RRS1, Ribosome biogenesis regulatory protein, Bos taurus

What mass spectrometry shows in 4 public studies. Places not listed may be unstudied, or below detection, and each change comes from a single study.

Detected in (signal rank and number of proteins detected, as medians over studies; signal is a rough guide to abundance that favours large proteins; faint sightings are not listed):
* MDBK cells (Bos taurus with Caprine alphaherpesvirus 1)  no. 870 of 3100 (1 study)
* MDBK cells  no. 1100 of 3100 (1 study)
* blastocyst  no. 1200 of 2000 (1 study)
* myoblasts  no. 1800 of 4800 (1 study)
* testis  no. 2700 of 4400 (1 study)